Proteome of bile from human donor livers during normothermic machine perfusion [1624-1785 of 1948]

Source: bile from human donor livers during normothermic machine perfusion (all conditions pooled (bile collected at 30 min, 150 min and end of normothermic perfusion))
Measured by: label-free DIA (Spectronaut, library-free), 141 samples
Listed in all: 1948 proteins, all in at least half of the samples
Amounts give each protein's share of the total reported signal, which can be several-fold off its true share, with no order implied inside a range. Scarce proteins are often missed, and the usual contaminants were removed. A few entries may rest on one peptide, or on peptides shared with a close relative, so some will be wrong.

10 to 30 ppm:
{"gene name": "ABCD3", "accession": "P28288", "name": "ATP-binding cassette sub-family D member 3"}
{"gene name": "ABHD10", "accession": "Q9NUJ1", "name": "Palmitoyl-protein thioesterase ABHD10, mitochondrial"}
{"gene name": "ACP2", "accession": "P11117", "name": "Lysosomal acid phosphatase"}
{"gene name": "ADPRS", "accession": "Q9NX46", "name": "ADP-ribosylhydrolase ARH3"}
{"gene name": "ANGPTL3", "accession": "Q9Y5C1", "name": "Angiopoietin-related protein 3"}
{"gene name": "ANP32B", "accession": "Q92688", "name": "Acidic leucine-rich nuclear phosphoprotein 32 family member B"}
{"gene name": "AP2A2", "accession": "O94973", "name": "AP-2 complex subunit alpha-2"}
{"gene name": "ATL3", "accession": "Q6DD88", "name": "Atlastin-3"}
{"gene name": "CD55", "accession": "P08174", "name": "Complement decay-accelerating factor"}
{"gene name": "CDC37", "accession": "Q16543", "name": "Hsp90 co-chaperone Cdc37"}
{"gene name": "CDK2", "accession": "P24941", "name": "Cyclin-dependent kinase 2"}
{"gene name": "CRAT", "accession": "P43155", "name": "Carnitine O-acetyltransferase"}
{"gene name": "CTBP1", "accession": "Q13363", "name": "C-terminal-binding protein 1"}
{"gene name": "CUL1", "accession": "Q13616", "name": "Cullin-1"}
{"gene name": "CUL4A", "accession": "Q13619", "name": "Cullin-4A"}
{"gene name": "EIF3I", "accession": "Q13347", "name": "Eukaryotic translation initiation factor 3 subunit I"}
{"gene name": "ERMP1", "accession": "Q7Z2K6", "name": "Endoplasmic reticulum metallopeptidase 1"}
{"gene name": "ETFA", "accession": "P13804", "name": "Electron transfer flavoprotein subunit alpha, mitochondrial"}
{"gene name": "GBP1", "accession": "P32455", "name": "Guanylate-binding protein 1"}
{"gene name": "GLB1", "accession": "P16278", "name": "Beta-galactosidase"}
{"gene name": "GMFB", "accession": "P60983", "name": "Glia maturation factor beta"}
{"gene name": "GPNMB", "accession": "Q14956", "name": "Transmembrane glycoprotein NMB"}
{"gene name": "GSDMD", "accession": "P57764", "name": "Gasdermin-D"}
{"gene name": "HDLBP", "accession": "Q00341", "name": "Vigilin"}
{"gene name": "HLA-C", "accession": "P10321", "name": "HLA class I histocompatibility antigen, C alpha chain"}
{"gene name": "HNRNPUL1", "accession": "Q9BUJ2", "name": "Heterogeneous nuclear ribonucleoprotein U-like protein 1"}
{"gene name": "HSPA1L", "accession": "P34931", "name": "Heat shock 70 kDa protein 1-like"}
{"gene name": "HTRA1", "accession": "Q92743", "name": "Serine protease HTRA1"}
{"gene name": "IAH1", "accession": "Q2TAA2", "name": "Isoamyl acetate-hydrolyzing esterase 1 homolog"}
{"gene name": "IGFBP7", "accession": "Q16270", "name": "Insulin-like growth factor-binding protein 7"}
{"gene name": "IGHV1-18", "accession": "A0A0C4DH31", "name": "Immunoglobulin heavy variable 1-18"}
{"gene name": "ITCH", "accession": "Q96J02", "name": "E3 ubiquitin-protein ligase Itchy homolog"}
{"gene name": "ITGA3", "accession": "P26006", "name": "Integrin alpha-3"}
{"gene name": "LIMS1", "accession": "P48059", "name": "LIM and senescent cell antigen-like-containing domain protein 1"}
{"gene name": "LRPPRC", "accession": "P42704", "name": "Leucine-rich PPR motif-containing protein, mitochondrial"}
{"gene name": "MANBA", "accession": "O00462", "name": "Beta-mannosidase"}
{"gene name": "MBL2", "accession": "P11226", "name": "Mannose-binding protein C"}
{"gene name": "NDRG2", "accession": "Q9UN36", "name": "Protein NDRG2"}
{"gene name": "NDUFA6", "accession": "P56556", "name": "NADH dehydrogenase [ubiquinone] 1 alpha subcomplex subunit 6"}
{"gene name": "NIF3L1", "accession": "Q9GZT8", "name": "NIF3-like protein 1"}
{"gene name": "NOP56", "accession": "O00567", "name": "Nucleolar protein 56"}
{"gene name": "NT5DC1", "accession": "Q5TFE4", "name": "5'-nucleotidase domain-containing protein 1"}
{"gene name": "OGN", "accession": "P20774", "name": "Mimecan"}
{"gene name": "PABPC4", "accession": "Q13310", "name": "Polyadenylate-binding protein 4"}
{"gene name": "PGM2L1", "accession": "Q6PCE3", "name": "Glucose 1,6-bisphosphate synthase"}
{"gene name": "PITPNA", "accession": "Q00169", "name": "Phosphatidylinositol transfer protein alpha isoform"}
{"gene name": "POLR2B", "accession": "P30876", "name": "DNA-directed RNA polymerase II subunit RPB2"}
{"gene name": "PPP3CA", "accession": "Q08209", "name": "Protein phosphatase 3 catalytic subunit alpha"}
{"gene name": "PRKACB", "accession": "P22694", "name": "cAMP-dependent protein kinase catalytic subunit beta"}
{"gene name": "PRKAG1", "accession": "P54619", "name": "5'-AMP-activated protein kinase subunit gamma-1"}
{"gene name": "PRPSAP2", "accession": "O60256", "name": "Phosphoribosyl pyrophosphate synthase-associated protein 2"}
{"gene name": "PSMD10", "accession": "O75832", "name": "26S proteasome non-ATPase regulatory subunit 10"}
{"gene name": "PSMD8", "accession": "P48556", "name": "26S proteasome non-ATPase regulatory subunit 8"}
{"gene name": "RAB1A", "accession": "P62820", "name": "Ras-related protein Rab-1A"}
{"gene name": "RDH11", "accession": "Q8TC12", "name": "Retinol dehydrogenase 11"}
{"gene name": "RHOB", "accession": "P62745", "name": "Rho-related GTP-binding protein RhoB"}
{"gene name": "RPL28", "accession": "P46779", "name": "Large ribosomal subunit protein eL28"}
{"gene name": "RPL7A", "accession": "P62424", "name": "Large ribosomal subunit protein eL8"}
{"gene name": "RPS23", "accession": "P62266", "name": "Small ribosomal subunit protein uS12"}
{"gene name": "RPS6KA3", "accession": "P51812", "name": "Ribosomal protein S6 kinase alpha-3"}
{"gene name": "RUVBL1", "accession": "Q9Y265", "name": "RuvB-like 1"}
{"gene name": "SAE1", "accession": "Q9UBE0", "name": "SUMO-activating enzyme subunit 1"}
{"gene name": "SCLY", "accession": "Q96I15", "name": "Selenocysteine lyase"}
{"gene name": "SDSL", "accession": "Q96GA7", "name": "Serine dehydratase-like"}
{"gene name": "SEPTIN10", "accession": "Q9P0V9", "name": "Septin-10"}
{"gene name": "SNX5", "accession": "Q9Y5X3", "name": "Sorting nexin-5"}
{"gene name": "SNX6", "accession": "Q9UNH7", "name": "Sorting nexin-6"}
{"gene name": "SORBS2", "accession": "O94875", "name": "Sorbin and SH3 domain-containing protein 2"}
{"gene name": "SPARC", "accession": "P09486", "name": "SPARC"}
{"gene name": "STT3A", "accession": "P46977", "name": "Dolichyl-diphosphooligosaccharide--protein glycosyltransferase subunit STT3A"}
{"gene name": "SULT1B1", "accession": "O43704", "name": "Sulfotransferase 1B1"}
{"gene name": "TIMP4", "accession": "Q99727", "name": "Metalloproteinase inhibitor 4"}
{"gene name": "TMEM30A", "accession": "Q9NV96", "name": "Cell cycle control protein 50A"}
{"gene name": "TPR", "accession": "P12270", "name": "Nucleoprotein TPR"}
{"gene name": "TSG101", "accession": "Q99816", "name": "Tumor susceptibility gene 101 protein"}
{"gene name": "UBE2O", "accession": "Q9C0C9", "name": "(E3-independent) E2 ubiquitin-conjugating enzyme"}
{"gene name": "UGT2B15", "accession": "P54855", "name": "UDP-glucuronosyltransferase 2B15"}
{"gene name": "VTA1", "accession": "Q9NP79", "name": "Vacuolar protein sorting-associated protein VTA1 homolog"}

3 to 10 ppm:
{"symbol": "ABCF1", "protein id": "Q8NE71", "name": "ATP-binding cassette sub-family F member 1"}
{"symbol": "ACADM", "protein id": "P11310", "name": "Medium-chain specific acyl-CoA dehydrogenase, mitochondrial"}
{"symbol": "ACOX2", "protein id": "Q99424", "name": "Peroxisomal acyl-coenzyme A oxidase 2"}
{"symbol": "ACSM2B", "protein id": "Q68CK6", "name": "Acyl-coenzyme A synthetase ACSM2B, mitochondrial"}
{"symbol": "APOA5", "protein id": "Q6Q788", "name": "Apolipoprotein A-V"}
{"symbol": "ARFGAP3", "protein id": "Q9NP61", "name": "ADP-ribosylation factor GTPase-activating protein 3"}
{"symbol": "ASMTL", "protein id": "O95671", "name": "Probable bifunctional dTTP/UTP pyrophosphatase/methyltransferase protein"}
{"symbol": "BUB3", "protein id": "O43684", "name": "Mitotic checkpoint protein BUB3"}
{"symbol": "CFHR5", "protein id": "Q9BXR6", "name": "Complement factor H-related protein 5"}
{"symbol": "CNRIP1", "protein id": "Q96F85", "name": "CB1 cannabinoid receptor-interacting protein 1"}
{"symbol": "COL15A1", "protein id": "P39059", "name": "Collagen alpha-1(XV) chain"}
{"symbol": "COPS4", "protein id": "Q9BT78", "name": "COP9 signalosome complex subunit 4"}
{"symbol": "CUL5", "protein id": "Q93034", "name": "Cullin-5"}
{"symbol": "DNAJB1", "protein id": "P25685", "name": "DnaJ homolog subfamily B member 1"}
{"symbol": "DPP9", "protein id": "Q86TI2", "name": "Dipeptidyl peptidase 9"}
{"symbol": "DUOX2", "protein id": "Q9NRD8", "name": "Dual oxidase 2"}
{"symbol": "EIF3F", "protein id": "O00303", "name": "Eukaryotic translation initiation factor 3 subunit F"}
{"symbol": "EIF4E", "protein id": "P06730", "name": "Eukaryotic translation initiation factor 4E"}
{"symbol": "ENOSF1", "protein id": "Q7L5Y1", "name": "Mitochondrial enolase superfamily member 1"}
{"symbol": "EPB41L1", "protein id": "Q9H4G0", "name": "Band 4.1-like protein 1"}
{"symbol": "FBXO7", "protein id": "Q9Y3I1", "name": "F-box only protein 7"}
{"symbol": "FERMT3", "protein id": "Q86UX7", "name": "Fermitin family homolog 3"}
{"symbol": "FIS1", "protein id": "Q9Y3D6", "name": "Mitochondrial fission 1 protein"}
{"symbol": "FLII", "protein id": "Q13045", "name": "Protein flightless-1 homolog"}
{"symbol": "FUT3/FUT6/FUT5", "protein id": "P21217", "name": "3-galactosyl-N-acetylglucosaminide 4-alpha-L-fucosyltransferase FUT3"}
{"symbol": "GARS1", "protein id": "P41250", "name": "Glycine--tRNA ligase"}
{"symbol": "GK", "protein id": "P32189", "name": "Glycerol kinase"}
{"symbol": "GPD2", "protein id": "P43304", "name": "Glycerol-3-phosphate dehydrogenase, mitochondrial"}
{"symbol": "GRB2", "protein id": "P62993", "name": "Growth factor receptor-bound protein 2"}
{"symbol": "GSTM2", "protein id": "P28161", "name": "Glutathione S-transferase Mu 2"}
{"symbol": "H3-3A", "protein id": "P84243", "name": "Histone H3.3"}
{"symbol": "H6PD", "protein id": "O95479", "name": "GDH/6PGL endoplasmic bifunctional protein"}
{"symbol": "HDAC1", "protein id": "Q13547", "name": "Histone deacetylase 1"}
{"symbol": "HGFAC", "protein id": "Q04756", "name": "Hepatocyte growth factor activator serine protease"}
{"symbol": "HSD17B8", "protein id": "Q92506", "name": "(3R)-3-hydroxyacyl-CoA dehydrogenase"}
{"symbol": "IARS1", "protein id": "P41252", "name": "Isoleucine--tRNA ligase, cytoplasmic"}
{"symbol": "ILK", "protein id": "Q13418", "name": "Scaffold protein ILK"}
{"symbol": "IMPA1", "protein id": "P29218", "name": "Inositol monophosphatase 1"}
{"symbol": "KHSRP", "protein id": "Q92945", "name": "Far upstream element-binding protein 2"}
{"symbol": "MAGOHB", "protein id": "Q96A72", "name": "Protein mago nashi homolog 2"}
{"symbol": "MCCC2", "protein id": "Q9HCC0", "name": "Methylcrotonoyl-CoA carboxylase beta chain, mitochondrial"}
{"symbol": "MET", "protein id": "P08581", "name": "Hepatocyte growth factor receptor"}
{"symbol": "MPDU1", "protein id": "O75352", "name": "Mannose-P-dolichol utilization defect 1 protein"}
{"symbol": "MTHFS", "protein id": "P49914", "name": "5-formyltetrahydrofolate cyclo-ligase"}
{"symbol": "NPC1L1", "protein id": "Q9UHC9", "name": "NPC1-like intracellular cholesterol transporter 1"}
{"symbol": "OCIAD2", "protein id": "Q56VL3", "name": "OCIA domain-containing protein 2"}
{"symbol": "OXSR1", "protein id": "O95747", "name": "Serine/threonine-protein kinase OSR1"}
{"symbol": "PAK2", "protein id": "Q13177", "name": "Serine/threonine-protein kinase PAK 2"}
{"symbol": "PCOLCE", "protein id": "Q15113", "name": "Procollagen C-endopeptidase enhancer 1"}
{"symbol": "PDHB", "protein id": "P11177", "name": "Pyruvate dehydrogenase E1 component subunit beta, mitochondrial"}
{"symbol": "PDLIM1", "protein id": "O00151", "name": "PDZ and LIM domain protein 1"}
{"symbol": "PHYHD1", "protein id": "Q5SRE7", "name": "Phytanoyl-CoA dioxygenase domain-containing protein 1"}
{"symbol": "PMVK", "protein id": "Q15126", "name": "Phosphomevalonate kinase"}
{"symbol": "PODN", "protein id": "Q7Z5L7", "name": "Podocan"}
{"symbol": "PPIC", "protein id": "P45877", "name": "Peptidyl-prolyl cis-trans isomerase C"}
{"symbol": "PSMD7", "protein id": "P51665", "name": "26S proteasome non-ATPase regulatory subunit 7"}
{"symbol": "PTPN11", "protein id": "Q06124", "name": "Tyrosine-protein phosphatase non-receptor type 11"}
{"symbol": "PTPRJ", "protein id": "Q12913", "name": "Receptor-type tyrosine-protein phosphatase eta"}
{"symbol": "PZP", "protein id": "P20742", "name": "Pregnancy zone protein"}
{"symbol": "RAD23A", "protein id": "P54725", "name": "UV excision repair protein RAD23 homolog A"}
{"symbol": "RHOG", "protein id": "P84095", "name": "Rho-related GTP-binding protein RhoG"}
{"symbol": "RTCA", "protein id": "O00442", "name": "RNA 3'-terminal phosphate cyclase"}
{"symbol": "SAMM50", "protein id": "Q9Y512", "name": "Sorting and assembly machinery component 50 homolog"}
{"symbol": "SEC14L4", "protein id": "Q9UDX3", "name": "SEC14-like protein 4"}
{"symbol": "SEMA4C", "protein id": "Q9C0C4", "name": "Semaphorin-4C"}
{"symbol": "SKP1", "protein id": "P63208", "name": "S-phase kinase-associated protein 1"}
{"symbol": "SLC30A10", "protein id": "Q6XR72", "name": "Calcium/manganese antiporter SLC30A10"}
{"symbol": "SLC39A14", "protein id": "Q15043", "name": "Metal cation symporter ZIP14"}
{"symbol": "SLK", "protein id": "Q9H2G2", "name": "STE20-like serine/threonine-protein kinase"}
{"symbol": "SMIM1", "protein id": "B2RUZ4", "name": "Small integral membrane protein 1"}
{"symbol": "SNX3", "protein id": "O60493", "name": "Sorting nexin-3"}
{"symbol": "SORL1", "protein id": "Q92673", "name": "Sortilin-related receptor"}
{"symbol": "SPRYD4", "protein id": "Q8WW59", "name": "SPRY domain-containing protein 4"}
{"symbol": "TBC1D24", "protein id": "Q9ULP9", "name": "TBC1 domain family member 24"}
{"symbol": "THEM6", "protein id": "Q8WUY1", "name": "Protein THEM6"}
{"symbol": "TMED2", "protein id": "Q15363", "name": "Transmembrane emp24 domain-containing protein 2"}
{"symbol": "TNPO1", "protein id": "Q92973", "name": "Transportin-1"}
{"symbol": "TNS1", "protein id": "Q9HBL0", "name": "Tensin-1"}
{"symbol": "TP53I3", "protein id": "Q53FA7", "name": "Quinone oxidoreductase PIG3"}
{"symbol": "UBE2V2", "protein id": "Q15819", "name": "Ubiquitin-conjugating enzyme E2 variant 2"}
{"symbol": "VPS26B", "protein id": "Q4G0F5", "name": "Vacuolar protein sorting-associated protein 26B"}
{"symbol": "WBP2", "protein id": "Q969T9", "name": "WW domain-binding protein 2"}
{"symbol": "XRN2", "protein id": "Q9H0D6", "name": "5'-3' exoribonuclease 2"}
{"symbol": "YKT6", "protein id": "O15498", "name": "Synaptobrevin homolog YKT6"}